**Danio rerio ostf1 (Osteoclast-stimulating factor 1)**

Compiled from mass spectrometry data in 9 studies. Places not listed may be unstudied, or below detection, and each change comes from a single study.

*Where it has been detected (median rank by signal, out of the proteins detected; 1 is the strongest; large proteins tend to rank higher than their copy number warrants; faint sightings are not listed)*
- PAC2 cells [rank 1700 of 6400 (1 study)]
- retina [rank 780 of 1300 (1 study)]
- embryo [rank 2000 of 7700 (1 study)]
- endothelial cells [rank 1100 of 2000 (1 study)]
- liver [rank 2000 of 5200 (1 study)]
- sperm [rank 2000 of 4700 (1 study)]
- larval trunk [rank 2200 of 5700 (1 study)]
- eye [rank 1800 of 2700 (1 study)]
- larva [rank 2800 of 6000 (1 study)]

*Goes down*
- day 28 (late stationary phase) vs day 4 (early exponential phase), in zebrafish PAC2 embryonic cell line cultured cells: 1.5-fold (n=3)